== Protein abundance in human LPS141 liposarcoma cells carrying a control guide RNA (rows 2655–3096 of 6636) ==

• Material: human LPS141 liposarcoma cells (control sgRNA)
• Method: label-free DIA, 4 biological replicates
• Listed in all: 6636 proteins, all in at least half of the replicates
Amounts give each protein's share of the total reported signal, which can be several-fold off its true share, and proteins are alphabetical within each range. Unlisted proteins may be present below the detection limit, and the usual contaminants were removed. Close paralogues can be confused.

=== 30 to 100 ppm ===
• AATF [Q9NY61]
• ABAT [P80404]
• ABCF3 [Q9NUQ8]
• ABHD12 [Q8N2K0]
• ABI2 [Q9NYB9]
• ABT1 [Q9ULW3]
• ACTR10 [Q9NZ32]
• ADAM9 [Q13443]
• ADGRE5 [P48960]
• AGRN [O00468]
• AKAP8 [O43823]
• AKAP8L [Q9ULX6]
• AKR1C3 [P42330]
• ALG5 [Q9Y673]
• ALG8 [Q9BVK2]
• ANKRD31 [Q8N7Z5]
• ANO10 [Q9NW15]
• ANTXR1 [Q9H6X2]
• APOBEC3C [Q9NRW3]
• APPL1 [Q9UKG1]
• ARFGAP2 [Q8N6H7]
• ARID1A [O14497]
• ARL6IP4 [Q66PJ3]
• ARL6IP6 [Q8N6S5]
• ARMC8 [Q8IUR7]
• ARPIN [Q7Z6K5]
• ASH2L [Q9UBL3]
• ATAD1 [Q8NBU5]
• ATAD3B [Q5T9A4]
• ATP5MK [Q96IX5]
• ATP6V0A1 [Q93050]
• BABAM2 [Q9NXR7]
• BAIAP2L1 [Q9UHR4]
• BCL10 [O95999]
• BCL7C/BCL7B [Q8WUZ0]
• BICD2 [Q8TD16]
• C11orf96 [Q7Z7L8]
• C1D [Q13901]
• C8orf33 [Q9H7E9]
• CARMIL1 [Q5VZK9]
• CASP4 [P49662]
• CASP8 [Q14790]
• CBR3 [O75828]
• CC2D1B [Q5T0F9]
• CCDC42 [Q96M95]
• CCDC43 [Q96MW1]
• CCDC50 [Q8IVM0]
• CCDC9 [Q9Y3X0]
• CCND1 [P24385]
• CCNL1 [Q9UK58]
• CD40 [P25942]
• CD82 [P27701]
• CDC123 [O75794]
• CDC20 [Q12834]
• CDK9 [P50750]
• CENPC [Q03188]
• CEP135 [Q66GS9]
• CEP170 [Q5SW79]
• CEP85 [Q6P2H3]
• CEPT1 [Q9Y6K0]
• CERT1 [Q9Y5P4]
• CIAO1 [O76071]
• CKM/CKB [P06732]
• CKMT1A [P12532]
• CLASP1 [Q7Z460]
• CLK3 [P49761]
• CLPB [Q9H078]
• CLPTM1L [Q96KA5]
• CLPX [O76031]
• CMC2 [Q9NRP2]
• CNOT11 [Q9UKZ1]
• CNOT7 [Q9UIV1]
• COA7 [Q96BR5]
• COG1 [Q8WTW3]
• COG3 [Q96JB2]
• COIL [P38432]
• COL11A1 [P12107]
• COL12A1 [Q99715]
• COL4A1 [P02462]
• COMMD4 [Q9H0A8]
• CORO7 [P57737]
• CPPED1 [Q9BRF8]
• CPSF1 [Q10570]
• CPSF2 [Q9P2I0]
• CRIPT [Q9P021]
• CRYZL1 [O95825]
• CSNK1E [P49674]
• CTTNBP2NL [Q9P2B4]
• CUL1 [Q13616]
• CXADR [P78310]
• CYB5B [O43169]
• DARS2 [Q6PI48]
• DBR1 [Q9UK59]
• DCAF7 [P61962]
• DCK [P27707]
• DCPS [Q96C86]
• DCTN4 [Q9UJW0]
• DCUN1D1 [Q96GG9]
• DDX10 [Q13206]
• DHCR24 [Q15392]
• DHRS7B [Q6IAN0]
• DHX16 [O60231]
• DIS3L2 [Q8IYB7]
• DLG1 [Q12959]
• DLGAP5 [Q15398]
• DNAAF5 [Q86Y56]
• DNAJC17 [Q9NVM6]
• DNAJC2 [Q99543]
• DNPH1 [O43598]
• DOCK7 [Q96N67]
• DPF2 [Q92785]
• DPH5 [Q9H2P9]
• DPM3 [Q9P2X0]
• DPP9 [Q86TI2]
• DSP [P15924]
• DST [Q03001]
• DYNLT1 [P63172]
• ECI2 [O75521]
• EDC3 [Q96F86]
• EIF1AX [P47813]
• EIF2D [P41214]
• ELAC2 [Q9BQ52]
• ELMOD2 [Q8IZ81]
• ELOVL5 [Q9NYP7]
• ELP1 [O95163]
• ELP2 [Q6IA86]
• ELP3 [Q9H9T3]
• EMC3 [Q9P0I2]
• EMC7 [Q9NPA0]
• EPC1 [Q9H2F5]
• EPDR1 [Q9UM22]
• EPS15 [P42566]
• ERAP1 [Q9NZ08]
• ERAP2 [Q6P179]
• ERMP1 [Q7Z2K6]
• ESYT2 [A0FGR8]
• ETFDH [Q16134]
• EXOC2 [Q96KP1]
• EXOC4 [Q96A65]
• EXOSC1 [Q9Y3B2]
• EXOSC10 [Q01780]
• EXOSC3 [Q9NQT5]
• EXOSC5 [Q9NQT4]
• FAM136A [Q96C01]
• FAM91A1 [Q658Y4]
• FBLIM1 [Q8WUP2]
• FBXO38 [Q6PIJ6]
• FLOT2 [Q14254]
• FUNDC2 [Q9BWH2]
• GABARAPL2 [P60520]
• GALM [Q96C23]
• GALNT7 [Q86SF2]
• GATAD2B [Q8WXI9]
• GBA1 [P04062]
• GEMIN2 [O14893]
• GEMIN4 [P57678]
• GEMIN6 [Q8WXD5]
• GGCX [P38435]
• GHDC [Q8N2G8]
• GID8 [Q9NWU2]
• GINS1 [Q14691]
• GLIPR2 [Q9H4G4]
• GLMN [Q92990]
• GPAA1 [O43292]
• GPATCH8 [Q9UKJ3]
• GPC4 [O75487]
• GPKOW [Q92917]
• GSDME [O60443]
• GSK3A [P49840]
• GTF2A2 [P52657]
• H2BC11 [P06899]
• HDHD5 [Q9BXW7]
• HEXIM2 [Q96MH2]
• HIBCH [Q6NVY1]
• HJURP [Q8NCD3]
• HMGCL [P35914]
• HMGN4 [O00479]
• HOOK3 [Q86VS8]
• IFIT5 [Q13325]
• IGSF8 [Q969P0]
• IKBKB [O14920]
• ILKAP [Q9H0C8]
• ISCA2 [Q86U28]
• ITPK1 [Q13572]
• ITSN1 [Q15811]
• JMJD6 [Q6NYC1]
• KDM1A [O60341]
• KGD4 [P82909]
• KIF1B [O60333]
• KIF23 [Q02241]
• LAGE3 [Q14657]
• LARP4B [Q92615]
• LARS2 [Q15031]
• LCMT1 [Q9UIC8]
• LEMD2 [Q8NC56]
• LMAN2L [Q9H0V9]
• LPCAT1 [Q8NF37]
• LRBA [P50851]
• LRRC41 [Q15345]
• LRWD1 [Q9UFC0]
• LSM1 [O15116]
• LUC7L [Q9NQ29]
• LY6K [Q17RY6]
• LYSMD2 [Q8IV50]
• MACO1 [Q8N5G2]
• MACROD1 [Q9BQ69]
• MAK16 [Q9BXY0]
• MAN2A1 [Q16706]
• MAP2K3 [P46734]
• MAP4K4/MINK1 [O95819]
• MAPRE2 [Q15555]
• MARCHF5 [Q9NX47]
• MARK2 [Q7KZI7]
• MDC1 [Q14676]
• MED15 [Q96RN5]
• MICAL1 [Q8TDZ2]
• MICALL1 [Q8N3F8]
• MIX23 [Q4VC31]
• MKRN2 [Q9H000]
• MMUT [P22033]
• MPZL1 [O95297]
• MRM1 [Q6IN84]
• MRPL13 [Q9BYD1]
• MRPL17 [Q9NRX2]
• MRPL18 [Q9H0U6]
• MRPL19 [P49406]
• MRPL27 [Q9P0M9]
• MRPL49 [Q13405]
• MRPS18A [Q9NVS2]
• MRPS22 [P82650]
• MRPS23 [Q9Y3D9]
• MRPS26 [Q9BYN8]
• MRPS27 [Q92552]
• MRPS30 [Q9NP92]
• MRPS31 [Q92665]
• MRRF [Q96E11]
• MTCH1 [Q9NZJ7]
• MTX1 [Q13505]
• MVD [P53602]
• MVK [Q03426]
• MXRA7 [P84157]
• NAA25 [Q14CX7]
• NDC80 [O14777]
• NDUFA9 [Q16795]
• NDUFC2 [O95298]
• NDUFS7 [O75251]
• NEGR1 [Q7Z3B1]
• NEK7 [Q8TDX7]
• NF1 [P21359]
• NIFK [Q9BYG3]
• NIPSNAP1 [Q9BPW8]
• NIPSNAP2 [O75323]
• NKRF [O15226]
• NLN [Q9BYT8]
• NOA1 [Q8NC60]
• NOC4L [Q9BVI4]
• NOL10 [Q9BSC4]
• NOL9 [Q5SY16]
• NOP14 [P78316]
• NPC1 [O15118]
• NT5DC2 [Q9H857]
• NT5DC3 [Q86UY8]
• NUDT19 [A8MXV4]
• NUDT2 [P50583]
• NUDT4B [A0A024RBG1]
• NUF2 [Q9BZD4]
• NUP188 [Q5SRE5]
• NXT2 [Q9NPJ8]
• OAS1 [P00973]
• OPA3 [Q9H6K4]
• OTULIN [Q96BN8]
• PACC1 [Q9H813]
• PAK1IP1 [Q9NWT1]
• PARD3 [Q8TEW0]
• PATL1 [Q86TB9]
• PCCB [P05166]
• PCK2 [Q16822]
• PCYT2 [Q99447]
• PDE6D [O43924]
• PDLIM3 [Q53GG5]
• PDS5A [Q29RF7]
• PELP1 [Q8IZL8]
• PEX11B [O96011]
• PEX19 [P40855]
• PEX5 [P50542]
• PHAX [Q9H814]
• PHF14 [O94880]
• PICALM [Q13492]
• PLD3 [Q8IV08]
• PLEKHF2 [Q9H8W4]
• POFUT1 [Q9H488]
• POLB [P06746]
• POLDIP2 [Q9Y2S7]
• POLR1C [O15160]
• POLR2A [P24928]
• POLR2C [P19387]
• POLR2F [P61218]
• PPAN [Q9NQ55]
• PPIL3 [Q9H2H8]
• PPM1B/PPM1A [O75688]
• PPM1F [P49593]
• PPME1 [Q9Y570]
• PPP1R10 [Q96QC0]
• PPP4R1 [Q8TF05]
• PPP4R3A [Q6IN85]
• PPP6R1 [Q9UPN7]
• PRKAG1 [P54619]
• PSMF1 [Q92530]
• PTPN12 [Q05209]
• PTPN23 [Q9H3S7]
• PTTG1IP [P53801]
• PURB [Q96QR8]
• PXN [P49023]
• RAB20 [Q9NX57]
• RAB2B [Q8WUD1]
• RAB3GAP1 [Q15042]
• RAB3GAP2 [Q9H2M9]
• RABL3 [Q5HYI8]
• RAP1A [P62834]
• RAP2B [P61225]
• RBM12B [Q8IXT5]
• RBM22 [Q9NW64]
• RBM24/RBM38 [Q9BX46]
• RCOR1 [Q9UKL0]
• RIDA [P52758]
• RNF181 [Q9P0P0]
• RNF20 [Q5VTR2]
• RPAP1 [Q9BWH6]
• RPE [Q96AT9]
• RPS19BP1 [Q86WX3]
• RPS6KB1 [P23443]
• RPS6KB2 [Q9UBS0]
• RRP7A [Q9Y3A4]
• RUFY1 [Q96T51]
• SAAL1 [Q96ER3]
• SCCPDH [Q8NBX0]
• SCPEP1 [Q9HB40]
• SCYL1 [Q96KG9]
• SDC2 [P34741]
• SEC16A [O15027]
• SEPTIN10 [Q9P0V9]
• SEPTIN6 [Q14141]
• SERGEF [Q9UGK8]
• SERINC1 [Q9NRX5]
• SETD3 [Q86TU7]
• SETD7 [Q8WTS6]
• SHC1 [P29353]
• SIKE1 [Q9BRV8]
• SIL1 [Q9H173]
• SIN3A [Q96ST3]
• SIX4 [Q9UIU6]
• SKIC3 [Q6PGP7]
• SLC33A1 [O00400]
• SLC35F6 [Q8N357]
• SLC4A7 [Q9Y6M7]
• SLIRP [Q9GZT3]
• SMAP1 [Q8IYB5]
• SMARCA2/SMARCA4 [P51531]
• SMNDC1 [O75940]
• SNF8 [Q96H20]
• SNRNP27 [Q8WVK2]
• SNTB2 [Q13425]
• SNX4 [O95219]
• SNX9 [Q9Y5X1]
• SORBS2 [O94875]
• SP100 [P23497]
• SPARC [P09486]
• SPC25 [Q9HBM1]
• STAG1 [Q8WVM7]
• STRIP1 [Q5VSL9]
• STRN3 [Q13033]
• STX4 [Q12846]
• SVIL [O95425]
• SYAP1 [Q96A49]
• SYNGR2 [O43760]
• SYNPO [Q8N3V7]
• SYPL1 [Q16563]
• SYVN1 [Q86TM6]
• TACO1 [Q9BSH4]
• TBC1D10B [Q4KMP7]
• TBC1D17 [Q9HA65]
• TBC1D23 [Q9NUY8]
• TBCC [Q15814]
• TBP [P20226]
• TCEAL3 [Q969E4]
• TERF2IP [Q9NYB0]
• TIMMDC1 [Q9NPL8]
• TKFC [Q3LXA3]
• TMEM106B [Q9NUM4]
• TMEM11 [P17152]
• TMEM245 [Q9H330]
• TMEM263 [Q8WUH6]
• TMEM30A [Q9NV96]
• TMEM35B [Q8NCS4]
• TOM1L1 [O75674]
• TOR1AIP2 [Q8NFQ8]
• TP53I11 [O14683]
• TPBG [Q13641]
• TRAPPC5 [Q8IUR0]
• TRIM27 [P14373]
• TRPM4 [Q8TD43]
• TSC22D2/TSC22D1/TSC22D4 [O75157]
• TSPYL1 [Q9H0U9]
• TTC27 [Q6P3X3]
• TTC38 [Q5R3I4]
• TUBGCP3 [Q96CW5]
• TUBGCP4 [Q9UGJ1]
• UBASH3B [Q8TF42]
• UBE2H [P62256]
• UBR7 [Q8N806]
• UBXN4 [Q92575]
• UBXN7 [O94888]
• URB2 [Q14146]
• USP36 [Q9P275]
• USP9X [Q93008]
• UTP25 [Q68CQ4]
• UTP4 [Q969X6]
• WASHC4 [Q2M389]
• WASL [O00401]
• WDHD1 [O75717]
• WDR48 [Q8TAF3]
• WDR70 [Q9NW82]
• WDR74 [Q6RFH5]
• WTAP [Q15007]
• XRCC4 [Q13426]
• YARS2 [Q9Y2Z4]
• YLPM1 [P49750]
• YTHDC1 [Q96MU7]
• ZC3H14 [Q6PJT7]
• ZC3H18 [Q86VM9]
• ZC3H4 [Q9UPT8]
• ZCCHC3 [Q9NUD5]
• ZCCHC8 [Q6NZY4]
• ZFAND1 [Q8TCF1]
• ZFAND6 [Q6FIF0]
• ZFPL1 [O95159]
• ZFYVE19 [Q96K21]
• ZNF330 [Q9Y3S2]
• ZNF512 [Q96ME7]
• ZNF592 [Q92610]
• ZNF593 [O00488]
• ZNF787 [Q6DD87]